== rCG_52671 UBX domain-containing protein 7 in Rattus norvegicus ==

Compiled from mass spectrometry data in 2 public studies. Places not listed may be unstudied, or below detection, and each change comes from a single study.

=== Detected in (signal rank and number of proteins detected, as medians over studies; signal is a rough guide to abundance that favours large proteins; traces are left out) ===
heart primordium [#2200 of 7200 (1 study)]
primitive heart tube [#2600 of 7100 (1 study)]
thymus [#2300 of 3800 (1 study)]